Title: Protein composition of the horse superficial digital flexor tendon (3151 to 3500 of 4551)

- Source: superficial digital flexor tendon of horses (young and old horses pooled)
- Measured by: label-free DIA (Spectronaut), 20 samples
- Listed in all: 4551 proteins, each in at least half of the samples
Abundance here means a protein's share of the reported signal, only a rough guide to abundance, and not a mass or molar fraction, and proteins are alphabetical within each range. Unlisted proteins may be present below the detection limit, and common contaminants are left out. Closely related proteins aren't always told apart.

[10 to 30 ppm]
- ABLIM2, Actin binding LIM protein family member 2 [F6XBH8]
- AMPH, Amphiphysin [A0A9L0S900]
- ANO10, Anoctamin [A0A3Q2GZU3]
- ATP6V1A, H(+)-transporting two-sector ATPase [F6YBT5]
- BCAP29, B-cell receptor-associated protein [F6ZWF1]
- C1QTNF7, C1q and TNF related 7 [F6WEY6]
- CCDC25, Coiled-coil domain-containing protein 25 [A0A9L0T8M7]
- CCDC90B, Coiled-coil domain containing 90B [A0A5F5PRJ0]
- CMKLR1, Chemerin-like receptor 1 [A0A9L0TNB6]
- DHX9, RNA helicase [F6UTW6]
- DIAPH1, Diaphanous related formin 1 [F6Y6I7]
- DRG1, Developmentally regulated GTP binding protein 1 [F6XWH7]
- EXOC6B, Exocyst complex component [A0A3Q2HVL6]
- EXOC7, Exocyst complex component 7 [F7D1R8]
- EXOSC3, Ribosomal RNA-processing protein 40 [A0A3Q2H9D7]
- FAM50A, Family with sequence similarity 50 member A [A0A3Q2HLB3]
- FOXK1, Forkhead box K1 [A0A3Q2HVK8]
- ISY1, ISY1 splicing factor homolog [A0A9L0S266]
- NDUFA11, NADH dehydrogenase [ubiquinone] 1 alpha subcomplex subunit 11 [A0A9L0RV09]
- NSDHL, NAD(P) dependent steroid dehydrogenase-like [F6V9H5]
- PARP3, Poly [ADP-ribose] polymerase [F7BPU9]
- PHAX, Phosphorylated adapter RNA export protein [A0A9L0RL50]
- PLOD1, Procollagen-lysine,2-oxoglutarate 5-dioxygenase 1 [F6V2X7]
- PPP1R8, Protein phosphatase 1 regulatory subunit 8 [F6YTY2]
- PUS1, Pseudouridine synthase 1 [F7E3A6]
- QTRT1, Queuine tRNA-ribosyltransferase catalytic subunit 1 [A0A9L0T223]
- RAB28, Ras-related protein Rab-28 [A0A5F5PSK2]
- RECK, Reversion inducing cysteine rich protein with kazal motifs [A0A9L0R1M0]
- RHOT1, Ras homolog family member T1 [A0A3Q2GSV3]
- SEC24D, SEC24 homolog D, COPII coat complex component [F7A9B0]
- TAP2, ABC-type antigen peptide transporter [F7DH87]
- TCAF2, Peptidase M60 domain-containing protein [A0A3Q2I6Z8]
- TICAM2, Toll-like receptor adaptor molecule 2 [F6QDX4]
- TNFSF12, TNF superfamily member 12 [A0A3Q2HDL6]
- TSSC4, U5 small nuclear ribonucleoprotein TSSC4 [F7BWG5]
- WDR12, Ribosome biogenesis protein WDR12 [A0A9L0S807]

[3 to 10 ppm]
- A0A3Q2I1J3, High mobility group nucleosome binding domain 5
- A0A3Q2I8J7, Jacalin-type lectin domain-containing protein
- A0A5F5PK75, GBD/FH3 domain-containing protein
- A0A9L0RK94, TGFBR3/Endoglin-like N-terminal domain-containing protein
- A0A9L0S187, Ig-like domain-containing protein
- AAAS, Aladin WD repeat nucleoporin [A0A9L0TB24]
- AAMP, Angio associated migratory cell protein [F7BZX0]
- ABCC1, Multidrug resistance-associated protein 1 [A0A3Q2GVS7]
- ABCF1, ATP binding cassette subfamily F member 1 [F6PJ40]
- ABHD10, Palmitoyl-protein thioesterase ABHD10, mitochondrial [F6ZNA7]
- ACBD5, Acyl-CoA-binding domain-containing protein 5 [A0A3Q2HM28]
- ADGRG2, Adhesion G protein-coupled receptor G2 [A0A5F5PG86]
- ADPGK, ADP dependent glucokinase [F6W089]
- AGFG1, ArfGAP with FG repeats 1 [A0A9L0RHF0]
- AIF1L, Allograft inflammatory factor 1 like [A0A5F5Q1T6]
- AKT2, non-specific serine/threonine protein kinase [F6RGP1]
- ANTXR1, ANTXR cell adhesion molecule 1 [A0A9L0RL24]
- AP1S1, Adaptor related protein complex 1 subunit sigma 1 [F7BWU2]
- APP, Amyloid-beta A4 protein [A0A3Q2IKB0]
- ARFGAP1, ADP ribosylation factor GTPase activating protein 1 [A0A3Q2HR52]
- ARHGEF12, Rho guanine nucleotide exchange factor 12 [A0A3Q2IJG3]
- ARHGEF7, Rho guanine nucleotide exchange factor 7 [A0A5F5PNE0]
- ARIH1, RBR-type E3 ubiquitin transferase [A0A3Q2KV13]
- ARL6, ADP-ribosylation factor-like protein 6 [A0A3Q2LHH2]
- ASPSCR1, ASPSCR1 tether for SLC2A4, UBX domain containing [A0A3Q2GTS7]
- ATG7, Ubiquitin-like modifier-activating enzyme ATG7 [A0A3Q2LU36]
- ATL1, Atlastin-1 [A0A9L0S3V5]
- ATP13A1, Endoplasmic reticulum transmembrane helix translocase [A0A9L0RVN2]
- ATP6V1D, V-type proton ATPase subunit D [A0A9L0S1U8]
- ATXN2L, Ataxin 2 like [A0A9L0SPB0]
- B3GLCT, Beta 3-glucosyltransferase [A0A5F5Q449]
- BAG5, BAG family molecular chaperone regulator 5 [F7B1A9]
- BAK1, BCL2 antagonist/killer 1 [F6XWS9]
- BAZ1B, Bromodomain adjacent to zinc finger domain 1B [A0A9L0TNC9]
- BCAP31, B-cell receptor-associated protein [A0A3Q2HD05]
- BCCIP, BRCA2 and CDKN1A-interacting protein [F6QQH1]
- BCR, BCR activator of RhoGEF and GTPase [A0A3Q2H8V0]
- BET1, Bet1 golgi vesicular membrane trafficking protein [A0A9L0T5E2]
- BNIP2, BCL2 interacting protein 2 [A0A3Q2HBH9]
- BNIP3L, BCL2 interacting protein 3 like [F6ZEA9]
- C14H5orf24, Chromosome 14 C5orf24 homolog [A0A3Q2LG91]
- CASP6, Caspase-6 [F6UYG8]
- CASTOR2, Cytosolic arginine sensor for mTORC1 subunit 2 [F6ZCP8]
- CCDC183, Coiled-coil domain containing 183 [A0A9L0T886]
- CCDC50, Coiled-coil domain containing 50 [A0A3Q2I6Z7]
- CCDC80, Coiled-coil domain-containing protein 80 [A0A9L0R697]
- CD82, Tetraspanin [A0A3Q2HGP1]
- CDR2L, Cerebellar deration related protein 2 like [A0A9L0TGP5]
- CENPV, Centromere protein V [F7A4S7]
- CHRDL1, Chordin like 1 [A0A3Q2HVC3]
- CHST14, Carbohydrate sulfotransferase [A0A9L0RP34]
- CLEC3A, C-type lectin domain family 3 member A [F7CAX0]
- CLPX, Caseinolytic mitochondrial matrix peptidase chaperone subunit X [F7DUG8]
- CMPK2, Cytidine/uridine monophosphate kinase 2 [F6PQ62]
- COBLL1, Cordon-bleu WH2 repeat protein like 1 [A0A3Q2HHA7]
- COL5A1, Collagen type V alpha 1 chain [A0A5F5PRZ7]
- COLGALT1, procollagen galactosyltransferase [F6UJY8]
- COMMD10, COMM domain containing 10 [A0A3Q2H4G3]
- COMMD3, COMM domain-containing protein 3 [F6R682]
- COMMD9, COMM domain containing 9 [F7BUZ5]
- COQ6, Ubiquinone biosynthesis monooxygenase COQ6, mitochondrial [F6W424]
- CORO2B, Coronin [F7DGI7]
- COX4I2, Cytochrome c oxidase subunit 4 [F7DTN7]
- CPD, Carboxypeptidase D [A0A9L0R9C6]
- CPPED1, Serine/threonine-protein phosphatase CPPED1 [F6ZAG4]
- CTDP1, RNA polymerase II subunit A C-terminal domain phosphatase [F6WRF7]
- CTDSPL2, CTD small phosphatase like 2 [F6SE37]
- CTNNBL1, Catenin beta like 1 [A0A3Q2H050]
- CUL1, Cullin 1 [A0A9L0RG66]
- CUL4B, Cullin 4B [A0A9L0RE81]
- DCAF8, DDB1 and CUL4 associated factor 8 [F6T4G5]
- DCTN5, Dynactin subunit 5 [A0A5F5PUS6]
- DDX21, RNA helicase [A0A9L0S9Q4]
- DEGS1, Sphingolipid delta(4)-desaturase DES1 [F7CZG6]
- DENND4C, DENN domain containing 4C [F7D7K2]
- DERA, deoxyribose-phosphate aldolase [A0A3Q2HI48]
- DIP2A, Disco interacting protein 2 homolog A [A0A9L0SVT3]
- DNAJC17, DnaJ heat shock protein family (Hsp40) member C17 [A0A9L0T6E7]
- DNAL1, Dynein axonemal light chain 1 [F7CCA7]
- DNASE1L1, Deoxyribonuclease-1-like 1 [F6QK77]
- DNTTIP1, Deoxynucleotidyltransferase terminal-interacting protein 1 [A0A5F5PM43]
- DOCK11, Dedicator of cytokinesis 11 [F6PUI6]
- DPP7, Dipeptidyl peptidase 7 [F6YP32]
- DYNLL1, Dynein light chain [A0A9L0RNR2]
- ECSCR, Endothelial cell-specific chemotaxis regulator [A0A9L0REA6]
- EEFSEC, Eukaryotic elongation factor, selenocysteine-tRNA specific [F6XR35]
- EFR3A, EFR3 homolog A [A0A3Q2GU27]
- EHBP1L1, EH domain binding protein 1 like 1 [A0A9L0RIP8]
- EIF2B1, Translation initiation factor eIF-2B subunit alpha [F6R6B2]
- EIF2B3, eIF-2B GDP-GTP exchange factor subunit gamma [A0A3Q2HDH8]
- EIF2B4, Translation initiation factor eIF-2B subunit delta [A0A9L0SF13]
- EIF2D, Eukaryotic translation initiation factor 2D [A0A5F5PHS4]
- ENPP6, glycerophosphocholine cholinephosphodiesterase [F7B9I7]
- EXOSC8, Ribosomal RNA-processing protein 43 [A0A9L0TE21]
- FAF1, Fas associated factor 1 [A0A9L0TCQ5]
- FAF2, Fas associated factor family member 2 [F6R8G3]
- FAM136A, Protein FAM136A [A0A3Q2ICC1]
- FCSK, Fucose kinase [A0A9L0RJQ5]
- FDX1, Adrenal ferredoxin [A0A9L0TBA0]
- FXR1, RNA-binding protein FXR1 [A0A3Q2GTD4]
- GALNT16, Polypeptide N-acetylgalactosaminyltransferase [A0A3Q2LC78]
- GAS7, Growth arrest specific 7 [A0A5F5PG64]
- GGA3, Golgi associated, gamma adaptin ear containing, ARF binding protein 3 [F7AX96]
- GMPPA, Mannose-1-phosphate guanyltransferase alpha [F7BEM5]
- GNA12, G protein subunit alpha 12 [F7BYG8]
- GNG5, Guanine nucleotide-binding protein subunit gamma [A0A9L0SLU1]
- GOLGA3, Golgin A3 [F6T175]
- GOLGB1, Golgin B1 [A0A3Q2HZS8]
- GON7, GON7 subunit of KEOPS complex [F7DPH5]
- GPX7, Glutathione peroxidase [F6TY38]
- GRN, Granulin [F7AB03]
- GTF2B, Transcription initiation factor IIB [F6PJP4]
- HACD2, Very-long-chain (3R)-3-hydroxyacyl-CoA dehydratase [F6W2V4]
- HCFC2, Host cell factor C2 [F6Y1K7]
- HSPA14, Heat shock protein family A (Hsp70) member 14 [F6WSP6]
- HSPA4L, Heat shock protein family A (Hsp70) member 4 like [A0A9L0R8B3]
- HSPB2, Heat shock protein family B (small) member 2 [A0A9L0R5U7]
- IARS2, isoleucine--tRNA ligase [A0A3Q2I7V9]
- IDS, Iduronate 2-sulfatase [A0A3Q2I943]
- IGBP1, Immunoglobulin binding protein 1 [A0A3Q2H9H1]
- IGFBP2, Insulin-like growth factor-binding protein 2 [A0A3Q2HNV2]
- INPP1, Inositol polyphosphate-1-phosphatase [F6SRK4]
- IPO4, Importin 4 [F6Q4X9]
- IQGAP2, IQ motif containing GTPase activating protein 2 [F6V6L8]
- ITGA10, Integrin subunit alpha 10 [A0A3Q2H7P4]
- ITGB3, Integrin beta [A0A9L0SXV2]
- LEMD3, LEM domain containing 3 [A0A9L0TEQ7]
- LOC100062210, FAM21/CAPZIP domain-containing protein [A0A5F5PKL3]
- LOC100146191, Tyrosine-protein phosphatase non-receptor type [F6UPH6]
- LOC111767815, Cytochrome b-c1 complex subunit 8 [A0A9L0R5M5]
- LRRC40, Leucine rich repeat containing 40 [F7CGH2]
- LSM4, LSM4 homolog, U6 small nuclear RNA and mRNA degradation associated [A0A9L0TJJ8]
- LTBP3, Latent transforming growth factor beta binding protein 3 [A0A3Q2H138]
- LUC7L, LUC7 like [F6T2F7]
- LUZP1, Leucine zipper protein 1 [A0A9L0TPY7]
- MAP2K3, mitogen-activated protein kinase kinase [A0A3Q2HFD1]
- MAPK9, Stress-activated protein kinase JNK [A0A9L0TTG2]
- MASP2, MBL associated serine protease 2 [F6YAM5]
- MCAT, Malonyl-CoA-acyl carrier protein transacylase [F6Z8Z2]
- MECR, Enoyl-[acyl-carrier-protein] reductase, mitochondrial [F6VK27]
- MEF2D, Myocyte enhancer factor 2D [A0A9L0TDQ4]
- MIX23, Protein MIX23 [A0A9L0RAZ8]
- MKRN2, E3 ubiquitin-protein ligase makorin-2 [A0A9L0RST2]
- MPP7, MAGUK p55 subfamily member 7 [A0A3Q2KND1]
- MPRIP, Myosin phosphatase Rho interacting protein [A0A3Q2HY60]
- MRPL17, Large ribosomal subunit protein bL17m [F6R4H9]
- MRPL23, Large ribosomal subunit protein uL23m [A0A9L0SRM8]
- MRPL40, Large ribosomal subunit protein mL40 [A0A9L0TIR7]
- MRPL9, Large ribosomal subunit protein bL9m [A0A3Q2I615]
- MRPS23, Mitochondrial ribosomal protein S23 [A0A9L0SWW5]
- MRRF, Mitochondrial ribosome recycling factor [F6QDD5]
- MT-ND5, NADH-ubiquinone oxidoreductase chain 5 [P48656]
- MTFR1L, Mitochondrial fission regulator [F6T814]
- MTREX, Mtr4 exosome RNA helicase [A0A9L0R1K3]
- MTX3, Metaxin [A0A9L0S959]
- MVK, Mevalonate kinase [A0A3Q2HBZ3]
- MYD88, Myeloid differentiation primary response protein MyD88 [F6TAV5]
- NAA10, N-terminal amino-acid N(alpha)-acetyltransferase NatA [F6VM75]
- NAA15, N-alpha-acetyltransferase 15, NatA auxiliary subunit [F7CDI5]
- NCF2, Neutrophil cytosolic factor 2 [F6T8Y6]
- NDUFS5, NADH dehydrogenase [ubiquinone] iron-sulfur protein 5 [A0A9L0T777]
- NELFA, Negative elongation factor complex member A [A0A9L0T810]
- NELFB, Negative elongation factor complex member B [A0A3Q2HFS7]
- NEMP1, Nuclear envelope integral membrane protein 1 [F6YYB8]
- NFATC2IP, NFATC2-interacting protein [A0A5F5PIZ1]
- NFKB1, Nuclear factor NF-kappa-B p105 subunit [F6TME6]
- NFS1, cysteine desulfurase [A0A9L0SKR3]
- NHEJ1, Non-homologous end joining factor 1 [A0A9L0RZ41]
- NLE1, Notchless protein homolog 1 [F7AQE9]
- NOTCH2, Notch receptor 2 [A0A9L0RJG7]
- NPL, N-acetylneuraminate lyase [A0A3Q2HF67]
- NR3C1, Glucocorticoid receptor [F6WPN5]
- NRBP1, Nuclear receptor binding protein 1 [F6TZB2]
- NRIP2, Nuclear receptor interacting protein 2 [F6RZM9]
- NT5C2, 5'-nucleotidase, cytosolic II [A0A3Q2HJ75]
- NTRK2, Tyrosine-protein kinase receptor [F6QPZ0]
- NUP133, Nucleoporin 133 [A0A3Q2HFY4]
- NUP153, Nucleoporin 153 [A0A5F5PZ34]
- NUP50, Nucleoporin 50 [A0A9L0R673]
- NUP62, Nucleoporin 62 [A0A9L0TKC2]
- OAS1, 2'-5' oligoadenylate synthase [A0A9L0SI36]
- OAS2, 2'-5' oligoadenylate synthase [F7DSP6]
- OGFR, Opioid growth factor receptor [A0A9L0R2K2]
- OPA1, Dynamin-like 120 kDa protein, mitochondrial [A0A9L0RBX1]
- OSBPL1A, Oxysterol-binding protein [F7CW96]
- P3H1, procollagen-proline 3-dioxygenase [F6UX29]
- PALMD, Palmdelphin [A0A9L0R5U9]
- PAOX, Polyamine oxidase [F7CN68]
- PCTP, START domain-containing protein [A0A5F5PRJ2]
- PDCL3, Phosducin-like protein 3 [F6TSD6]
- PDE12, Phosphodiesterase 12 [F7CUF8]
- PELP1, Proline, glutamate and leucine rich protein 1 [A0A5F5PZG7]
- PEX19, Peroxisomal biogenesis factor 19 [A0A9L0S5E0]
- PGM3, Phosphoacetylglucosamine mutase [A0A9L0RJ03]
- PHF5A, PHD finger protein 5A [F6VHY1]
- PID1, Phosphotyrosine interaction domain containing 1 [A0A9L0RJD1]
- PITRM1, Presequence protease, mitochondrial [A0A9L0TQQ5]
- PLEKHA2, Pleckstrin homology domain containing A2 [A0A9L0T7G6]
- PLXDC1, Plexin domain containing 1 [F7CN19]
- PLXNA1, Plexin A1 [A0A9L0QZ87]
- PLXND1, Plexin D1 [A0A3Q2HGI9]
- PNPT1, polyribonucleotide nucleotidyltransferase [F6TCK1]
- POFUT2, GDP-fucose protein O-fucosyltransferase 2 [A0A3Q2KSB0]
- POLR1C, DNA-directed RNA polymerases I and III subunit RPAC1 [A0A9L0S8U2]
- PPIF, Peptidyl-prolyl cis-trans isomerase [A0A9L0R960]
- PPP1R9B, Protein phosphatase 1 regulatory subunit 9B [F6PTR6]
- PPP3CC, Serine/threonine-protein phosphatase [A0A9L0RK57]
- PPP4C, Serine/threonine-protein phosphatase [F6X854]
- PPP4R2, Protein phosphatase 4 regulatory subunit 2 [F7D7V5]
- PPP5C, Serine/threonine-protein phosphatase [F6RXJ7]
- PPP6R1, Protein phosphatase 6 regulatory subunit 1 [A0A3Q2HDE7]
- PPP6R2, Protein phosphatase 6 regulatory subunit 2 [A0A9L0S9T8]
- PRKAB2, Protein kinase AMP-activated non-catalytic subunit beta 2 [F6UUV8]
- PROZ, Protein Z, vitamin K dependent plasma glycoprotein [F6SR87]
- PRPF38A, Pre-mRNA-splicing factor 38A [A0A9L0TFJ3]
- PRPF8, Pre-mRNA processing factor 8 [F6RNK0]
- PRRC2A, Proline rich coiled-coil 2A [F6VNR4]
- PSMD6, 26S proteasome non-ATPase regulatory subunit 6 [A0A5F5PW11]
- PTPN9, Protein tyrosine phosphatase non-receptor type 9 [A0A5F5PYA3]
- PTPRS, protein-tyrosine-phosphatase [A0A5F5PXE1]
- PUS7, Pseudouridine synthase 7 [A0A3Q2I2T0]
- RABGGTA, Geranylgeranyl transferase type-2 subunit alpha [F6WEB8]
- RABGGTB, Rab geranylgeranyltransferase subunit beta [A0A9L0R3F1]
- RAD50, RAD50 double strand break repair protein [F7AR56]
- RANBP6, RAN binding protein 6 [A0A9L0RIA1]
- RAPH1, Ras association (RalGDS/AF-6) and pleckstrin homology domains 1 [A0A9L0S648]
- RASIP1, Ras interacting protein 1 [F6UC01]
- REM1, GTP-binding protein [F6WP22]
- RENBP, N-acylglucosamine 2-epimerase [F7B0V7]
- RFTN2, Raftlin family member 2 [F6WFU4]
- RGCC, Regulator of cell cycle [A0A9L0T3C2]
- RIGI, RNA helicase [A0A9L0TQS8]
- RNASE6, Ribonuclease A D1 [F7APT4]
- RNF126, RING-type E3 ubiquitin transferase [H9H038]
- RPL36AL, 60S ribosomal protein L36a [F6PWZ6]
- RSL1D1, Ribosomal L1 domain containing 1 [F6QLY4]
- RWDD1, RWD domain containing 1 [A0A9L0SP58]
- S100A16, Protein S100 [F7C5Z7]
- SAP30BP, SAP30 binding protein [F6Q4G0]
- SART1, Spliceosome associated factor 1, recruiter of U4/U6.U5 tri-snRNP [A0A9L0TCH5]
- SCAMP1, Secretory carrier-associated membrane protein [A0A9L0TCJ8]
- SCARF2, Scavenger receptor class F member 2 [A0A3Q2GTY4]
- SDF2L1, Stromal cell derived factor 2 like 1 [A0A9L0SGQ5]
- SDK1, Sidekick cell adhesion molecule 1 [F6S3Z9]
- SEL1L, SEL1L adaptor subunit of ERAD E3 ubiquitin ligase [A0A9L0S5T3]
- SERINC3, Serine incorporator 3 [A0A9L0S7E1]
- SERPINA7, Thyroxine-binding globulin [F6ZRF6]
- SERPINB10, Serpin B10 [A0A5F5PNC6]
- SFRP1, Secreted frizzled-related protein 1 [A0A3Q2LJ28]
- SGCD, Sarcoglycan delta [A0A9L0SX99]
- SHOC2, SHOC2 leucine rich repeat scaffold protein [A0A3Q2I9F4]
- SIN3A, SIN3 transcription regulator family member A [F6QA97]
- SKIC8, Superkiller complex protein 8 [A0A9L0T8K6]
- SLC25A6, ADP/ATP translocase [F7BIR2]
- SLC27A4, long-chain-fatty-acid--CoA ligase [A0A9L0RBB4]
- SLC30A1, Solute carrier family 30 member 1 [F7DUJ0]
- SMAD4, Mothers against decapentaplegic homolog [A0A3Q2LM19]
- SMARCB1, SWI/SNF related, matrix associated, actin dependent regulator of chromatin, subfamily b, member 1 [F6TC63]
- SMARCD2, SWI/SNF related, matrix associated, actin dependent regulator of chromatin, subfamily d, member 2 [F7BEP7]
- SNX33, Sorting nexin [A0A9L0T267]
- SPAG7, Sperm associated antigen 7 [A0A5F5PEJ5]
- SPTA1, Spectrin alpha, erythrocytic 1 [F6ZK25]
- SRA1, Steroid receptor RNA activator 1 [F7CNG7]
- SRRM1, Serine and arginine repetitive matrix 1 [A0A3Q2I3I4]
- SSBP1, Single-stranded DNA-binding protein [F6RJN1]
- STAG1, Cohesin subunit SA [A0A3Q2IDW0]
- STEAP1, Ferric oxidoreductase domain-containing protein [F6TQN7]
- STK39, non-specific serine/threonine protein kinase [A0A9L0RMG1]
- STUB1, STIP1 homology and U-box containing protein 1 [F7DNP2]
- STX5, Syntaxin 5 [A0A9L0R209]
- STXBP6, Syntaxin binding protein 6 [A0A9L0RUB4]
- SYNE1, Spectrin repeat containing nuclear envelope protein 1 [F6RHE9]
- SYNE2, Spectrin repeat containing nuclear envelope protein 2 [A0A3Q2ICF5]
- TACC2, Transforming acidic coiled-coil containing protein 2 [A0A3Q2HTI7]
- TAOK1, non-specific serine/threonine protein kinase [A0A3Q2GZK1]
- TBC1D4, TBC1 domain family member 4 [A0A3Q2I7N9]
- TBC1D5, TBC1 domain family member 5 [A0A3Q2I2Y1]
- TBCA, Tubulin-specific chaperone A [A0A9L0SJ82]
- TBCD, Tubulin-specific chaperone D [A0A9L0T322]
- TFRC, Transferrin receptor protein 1 [Q2V905]
- THOC6, THO complex subunit 6 [A0A9L0RKE2]
- TM2D1, TM2 domain containing 1 [A0A9L0RGI8]
- TMEM245, Transmembrane protein 245 [A0A5F5PYS3]
- TMEM63A, Transmembrane protein 63A [A0A3Q2GXS2]
- TMTC3, dolichyl-phosphate-mannose--protein mannosyltransferase [F6UVU8]
- TMX2, Thioredoxin-related transmembrane protein 2 [F7DNF2]
- TNFAIP2, TNF alpha induced protein 2 [A0A9L0TKM4]
- TNFRSF6B, TNF receptor superfamily member 6b [A0A3Q2IEK0]
- TNS3, Tensin 3 [A0A3Q2I8X2]
- TOR1AIP2, Torsin 1A interacting protein 2 [A0A9L0R8V7]
- TP53I11, Tumor protein p53-inducible protein 11 [A0A9L0SZS6]
- TRAP1, TNF receptor associated protein 1 [A0A9L0RFV7]
- TRAPPC6B, Trafficking protein particle complex subunit 6B [F6ZQR0]
- TRIQK, Triple QxxK/R motif-containing protein [A0A3Q2HHL9]
- TRNT1, tRNA nucleotidyl transferase 1 [F7CNA6]
- TXNDC15, Thioredoxin domain containing 15 [A0A9L0RTW1]
- TXNIP, Thioredoxin-interacting protein [A0A3Q2GWA2]
- UACA, Uveal autoantigen with coiled-coil domains and ankyrin repeats [A0A9L0TU53]
- UBE2G1, E2 ubiquitin-conjugating enzyme [F6UPR8]
- USP47, Ubiquitin carboxyl-terminal hydrolase 47 [F6TFK4]
- USP8, Ubiquitin specific peptidase 8 [A0A3Q2HXC7]
- USP9X, ubiquitinyl hydrolase 1 [F7CE06]
- VCPIP1, ubiquitinyl hydrolase 1 [A0A9L0RQ39]
- VPS13C, Vacuolar protein sorting 13 homolog C [A0A3Q2H6G4]
- VPS28, VPS28 subunit of ESCRT-I [A0A9L0RZ38]
- VPS33A, Vacuolar protein sorting-associated protein 33A [F6XZM7]
- VSIR, V-set immunoregulatory receptor [A0A9L0S806]
- WDR26, WD repeat-containing protein 26 [F7CJU4]
- WDR37, WD repeat-containing protein 37 [A0A3Q2GSX4]
- YAP1, Yes1 associated transcriptional regulator [F6T8H1]
- YIF1B, Protein YIF1 [F6VK59]
- ZCCHC8, Zinc finger CCHC domain-containing protein 8 [F7CGX4]
- ZHX3, Zinc fingers and homeoboxes 3 [A0A9L0SPB3]
- ZNF330, Zinc finger protein 330 [F7DJQ7]